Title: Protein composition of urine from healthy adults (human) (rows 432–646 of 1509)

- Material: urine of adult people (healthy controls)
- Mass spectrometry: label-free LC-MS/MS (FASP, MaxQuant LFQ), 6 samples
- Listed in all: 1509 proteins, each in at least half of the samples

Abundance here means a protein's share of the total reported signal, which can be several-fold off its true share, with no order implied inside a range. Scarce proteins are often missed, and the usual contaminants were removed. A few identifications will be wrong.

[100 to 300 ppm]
- AHNAK [Q09666]
- AKR1A1 [P14550]
- APOM [O95445]
- ASGR2 [P07307]
- BDH2 [Q9BUT1]
- BGN [P21810]
- BROX [Q5VW32]
- CD177 [Q8N6Q3]
- CD320 [Q9NPF0]
- CD33 [P20138]
- CD58 [P19256]
- CLMP [Q9H6B4]
- CREG1 [O75629]
- CRISP3 [P54108]
- CTSL [P07711]
- DDC [P20711]
- DDR1 [Q08345]
- EEF1A1P5/EEF1A1/EEF1A2 [Q5VTE0]
- ENG [P17813]
- EPHB3 [P54753]
- FAM3B [P58499]
- FLNB [O75369]
- FLNC [Q14315]
- FSTL1 [Q12841]
- GALNS [P34059]
- GLRX [P35754]
- GNB2/GNB4 [P62879]
- GPC1 [P35052]
- GPR180 [Q86V85]
- GSTM3 [P21266]
- GSTO1 [P78417]
- HMCN2 [Q8NDA2]
- HSPA1A [V9GZ37]
- HSPA5 [P11021]
- HSPB1 [P04792]
- IGFBP2 [P18065]
- IGFBP3 [P17936]
- IGHA2 [P01877]
- IGHV3-23 [P01764]
- IGHV3OR16-12 [A0A075B7B8]
- IGKV2D-24 [A0A075B6R9]
- IGLV3-19 [P01714]
- IL10RB [Q08334]
- ITFG1 [Q8TB96]
- ITIH1 [P19827]
- KIRREL1 [Q96J84]
- LAMA5 [O15230]
- LAMC1 [P11047]
- LAYN [Q6UX15]
- LCP1 [P13796]
- LEAP2 [Q969E1]
- LGALS3 [P17931]
- LRP1 [Q07954]
- MEGF8 [Q7Z7M0]
- MSN [P26038]
- NBL1 [P41271]
- PECAM1 [P16284]
- PHPT1 [Q9NRX4]
- PLXDC2 [Q6UX71]
- PPIA [P62937]
- PRDX6 [P30041]
- PTPRN [Q16849]
- PTPRS [Q13332]
- QPRT [Q15274]
- RAP1B/RAP1BL [P61224]
- RELT [Q969Z4]
- RHCG [Q9UBD6]
- SDC4 [P31431]
- SEMG1 [P04279]
- SERPIND1 [P05546]
- SERPINI1 [Q99574]
- SLC12A1 [Q13621]
- SLC12A3 [P55017]
- SLITRK1 [Q96PX8]
- SORL1 [Q92673]
- SPINK5 [Q9NQ38]
- TGFBR1 [P36897]
- THBD [P07204]
- TMSB4X [P62328]
- VPS4B [O75351]
- VTA1 [Q9NP79]
- XYLT1 [Q86Y38]
- YWHAZ [P63104]

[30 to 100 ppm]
- ABCB1 [P08183]
- ACTN4 [O43707]
- ADGRF5 [Q8IZF2]
- ADGRL1 [O94910]
- ADIPOQ [Q15848]
- AGA [P20933]
- ANTXR1 [Q9H6X2]
- ARSB [P15848]
- BID [P55957]
- BLVRB [P30043]
- BST1 [Q10588]
- C1S [P09871]
- CA1 [P00915]
- CA2 [P00918]
- CALR [P27797]
- CAMP [P49913]
- CAPG [P40121]
- CAPN7 [Q9Y6W3]
- CCN2 [P29279]
- CD200 [P41217]
- CD300A [Q9UGN4]
- CD5L [O43866]
- CDC42 [P60953]
- CDH16 [O75309]
- CDHR5 [Q9HBB8]
- CLN5 [O75503]
- CNDP2 [Q96KP4]
- COL14A1 [Q05707]
- COL3A1 [P02461]
- COL4A1/COL4A5 [P02462]
- COL5A3 [P25940]
- CXCL16 [Q9H2A7]
- DBI [P07108]
- DLK2 [Q6UY11]
- DMBT1 [Q9UGM3]
- DSG2 [Q14126]
- ECM1 [Q16610]
- EFCAB14 [O75071]
- ELANE [P08246]
- EPCAM [P16422]
- EPHA1 [P21709]
- EPHB2 [P29323]
- EPHB6 [O15197]
- EPS8 [Q12929]
- F12 [P00748]
- F5 [P12259]
- FABP1 [P07148]
- FAT4 [Q6V0I7]
- FCN2 [Q15485]
- FGB [P02675]
- FGFR1 [P11362]
- FTL [P02792]
- GAS1 [P54826]
- GDF15 [Q99988]
- GFRA1 [P56159]
- GGT6 [Q6P531]
- GINM1 [Q9NU53]
- GNAI2 [P04899]
- GOT1 [P17174]
- GP2 [P55259]
- GPC4 [O75487]
- GPD1 [P21695]
- GPRC5A [Q8NFJ5]
- H1-5 [P16401]
- HGFAC [Q04756]
- HRG [P04196]
- HSP90AA1 [P07900]
- ICAM1 [P05362]
- IFI30 [P13284]
- IFNAR2 [P48551]
- IGF2R [P11717]
- IGFALS [P35858]
- IGKV1D-12 [P01611]
- IGLV1-44 [P01699]
- IGLV2-18 [A0A075B6J9]
- IGLV3-9 [A0A075B6K5]
- IL1R2 [P27930]
- ITGB1 [P05556]
- ITIH2 [P19823]
- IVL [P07476]
- JAM3 [Q9BX67]
- KIAA0319L [Q8IZA0]
- KL [Q9UEF7]
- L1CAM [P32004]
- LILRA5 [A6NI73]
- LTBP1 [Q14766]
- LTF [P02788]
- LY6D [Q14210]
- LY6H [O94772]
- LYPD3 [O95274]
- MANBA [O00462]
- MARCKS [P29966]
- MDH1 [P40925]
- MEP1A [Q16819]
- MFAP4 [P55083]
- MOCS2 [O96033]
- MPST [P25325]
- MST1 [P26927]
- MYL1 [P05976]
- MZB1 [Q8WU39]
- OAF [Q86UD1]
- PDCD6 [O75340]
- PI3 [P19957]
- PKM [P14618]
- PLA2G15 [Q8NCC3]
- PRKCSH [P14314]
- PROM2 [Q8N271]
- PTGFRN [Q9P2B2]
- RARRES2 [Q99969]
- RIDA [P52758]
- ROR1 [Q01973]
- S100A12 [P80511]
- SCIN [Q9Y6U3]
- SDF4 [Q9BRK5]
- SDK1 [Q7Z5N4]
- SERPINB13 [Q9UIV8]
- SFN [P31947]
- SLC44A2 [Q8IWA5]
- STOM [P27105]
- TACSTD2 [P09758]
- TALDO1 [P37837]
- TFF1 [P04155]
- TMPRSS2 [O15393]
- TNFRSF1A [P19438]
- TRHDE [Q9UKU6]
- TSG101 [Q99816]
- TTN [Q8WZ42]
- TXNDC5 [Q8NBS9]
- VNN1 [O95497]
- VWF [P04275]
- XPNPEP2 [O43895]
- YWHAB [P31946]